**Arabidopsis thaliana At1g03140 – splicing factor Prp18 family protein**

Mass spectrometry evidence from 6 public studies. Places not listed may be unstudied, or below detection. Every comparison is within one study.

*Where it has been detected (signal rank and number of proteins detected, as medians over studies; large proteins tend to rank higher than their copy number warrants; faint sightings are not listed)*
* whole plant — no. 2800 of 7500 (2 studies, 2600 to 3100)

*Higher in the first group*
* Arabidopsis thaliana suspension cell cultures | phosphate vs phosphate-starved | 1.7× (n=4)
* Arabidopsis thaliana suspension cell cultures | phosphate vs phosphite | 1.6× (n=4)

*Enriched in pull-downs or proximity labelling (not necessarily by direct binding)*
* streptavidin pull-downs from biotin-treated 7-day-old Arabidopsis thaliana seedlings | GBPL3-TurboID-3HA pull-down vs wild-type control pull-down | 4.3× (n=2)
* streptavidin pull-downs from 10-day-old Arabidopsis thaliana seedlings | ACINUS-TurboID vs TurboID-YFP control | 15× (n=3)
* streptavidin pull-downs from 10-day-old Arabidopsis thaliana seedlings | ACINUSΔRSB-TurboID vs TurboID-YFP control | 5.1× (n=3)
* streptavidin pull-downs from 10-day-old Arabidopsis thaliana seedlings | PININ-TurboID vs TurboID-YFP control | quantified only in PININ-TurboID (n=3)
* streptavidin pull-downs from 10-day-old Arabidopsis thaliana seedlings | SR45-TurboID vs TurboID-YFP control | quantified only in SR45-TurboID (n=3)
* streptavidin pull-downs from biotin-treated Arabidopsis thaliana seedlings expressing TurboID fusions | ACINUS ΔRSB-TurboID pull-down vs YFP-TurboID control | 2.7× (n=3)
* streptavidin pull-downs from biotin-treated Arabidopsis thaliana seedlings expressing TurboID fusions | RSB-TurboID pull-down vs YFP-TurboID control | 6.3× (n=3)